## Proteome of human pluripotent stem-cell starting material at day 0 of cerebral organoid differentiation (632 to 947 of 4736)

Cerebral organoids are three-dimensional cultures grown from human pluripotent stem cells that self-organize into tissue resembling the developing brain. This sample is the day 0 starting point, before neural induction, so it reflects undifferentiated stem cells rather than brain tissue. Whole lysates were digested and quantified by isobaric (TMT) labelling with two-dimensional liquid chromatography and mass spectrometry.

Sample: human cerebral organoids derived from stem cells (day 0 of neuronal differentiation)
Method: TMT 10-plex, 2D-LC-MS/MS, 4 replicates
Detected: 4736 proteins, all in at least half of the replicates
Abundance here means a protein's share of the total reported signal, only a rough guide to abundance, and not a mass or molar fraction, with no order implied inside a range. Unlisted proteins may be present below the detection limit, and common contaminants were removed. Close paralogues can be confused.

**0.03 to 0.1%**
A0A1W2PNV4 (Actin-related protein 2/3 complex subunit 1A)
ACP1
ALDH3A2
ATP6V1A
BCLAF1
CAPN1
CHD4
CKMT1A
CLU
CPNE3
DSTN
FKBP3
GDI1
GLG1
GNAO1
GOT2
GPC4
H2AZ2/H2AZ1
HACD3
HDLBP
IGF2BP2
KIF5B
LAMP1
LMAN1
LSS
NAA15
NDUFA9
NDUFS3
NOC2L
NSDHL
NSUN2
NUP210
OGDH
P4HA1
PFKL
PREP
PRP4K
PSMA1
PSMC1
PSMD10
PSMD12
PSMD7
RAE1
RANGAP1
RAP1B/RAP1BL
RBM12B
RBM25
RDX
RPL35A
RPS5
RPS6
RTRAF
SAE1
SDHB
SERBP1
SLC25A11
SLIRP
SMARCC2
SNRNP40
SNRNP70
SNRPD3
SRSF5
STAG2
TARDBP
THYN1
U2AF2
UQCRFS1/UQCRFS1P1
USO1
USP5
VAT1L
VCL
YWHAQ

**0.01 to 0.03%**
ABAT
ABCE1
ACACA
ACADM
ACAT1
ACSL3
ACTL6A
ACTR1A
ACTR2
ADD1
AGPS
AK1
AK4
AKR1A1
ALDH1B1
ALDH5A1
AP2A2
APOE
ARCN1
ARF4
ARL8A
ARPC4
ATP5MF-PTCD1
ATP5PF
ATP6V1B2
BAZ1B
BRD3
BUB3
CACNA2D1
CAMK2D
CAPNS1
CAPZA2
CARHSP1
CARM1
CBR1
CBS
CCAR1
CDC5L
CDH2
CDK5
CEBPZ
CHCHD3
CHERP
CHORDC1
CIRBP
CISD2
CMAS
CNDP2
CNP
CNTN1
COPS6
COX6B1
CPNE1
CPSF7
CPT2
CRABP2
CRKL
CRTAP
CRYZ
CSNK2A2
CTBP1
CTPS1
CTPS2
CTSC
CXADR
CYB5A
DBI
DCLK1
DDX46
DHCR24
DKC1
DLST
DNAJB1
DNAJB11
DNAJC10
DNM2
DPM1
DPY30
DTYMK
EIF2AK2
EIF3M
EIF5B
ELOB
EMD
EPB41L2
ESD
ETFA
EWSR1
FXR1
G3BP1
G6PD
GALNT2
GAR1
GATD3
GFM1
GGH
GLYR1
GNAQ
GNL3
GPX1
GSPT1
H1-10
H2AX
HADH
HCFC1
HEATR1
HEXB
HK2
HM13
HMGB2
HNRNPF
HP1BP3
IGF2R
IQGAP1
ITGA6
ITGB1
KARS1
KDM1A
KYAT3
LAP3
LBR
LLGL1
LMNA
LRPAP1
LTA4H
MAGED2
MAP1S
MARCKS
MAT2A
MDN1
ME2
MGST1
MLEC
MOGS
MRPS23
MTA1
MTCH2
MTHFD1L
MTREX
MYL12A/MYL12B/MYL9
MYO5A
NAA50
NDUFAB1
NDUFV1
NOMO2/NOMO3/NOMO1
NRAS
NT5DC2
NUP62
OCIAD1
OTUB1
PABPC4
PABPN1
PAFAH1B2
PAFAH1B3
PAK2
PBRM1
PCCB
PEA15
PELP1
PFKP
PGLS
PGRMC2
PHF6
PLD3
PMPCA
PNPT1
POFUT1
POLR2A
POLR2B
POPDC2
PPA2
PPID
PPP6C
PRMT5
PRPF4
PSMA6
PSMA7
PSMD8
PTBP2
RAB14
RAB5A
RAB8A
RBM12
RBM8A
RCC1
RHOA
RNPS1
RPL10
RPL18A
RPL22
RPL26/RPL26L1
RPL31
RPL35
RSL1D1
RTN1
SACM1L
SART3
SCARB2
SEC23A
SEC31A
SELENOH
SEPTIN9
SLC25A1
SLC25A24
SLC2A3/SLC2A14
SMARCA4
SMARCC1
SMC2
SMCHD1
SNRPD1
SNX12
SPCS2
SPCS3
SSBP1
SSR4
SUB1
SUGP2
SYNE1
SYNE2
TBCD
TFRC
THRAP3
TM9SF2
TMED7
TMED9
TMEM33
TOMM40
TP53BP1
TPM1
TPM4
TRIM71
TRMT10C
TTLL12
TXN
TXNL1
U2SURP
UBR4
USP10
USP7
VAPA
VPS35
WDR43
XRN2
YWHAG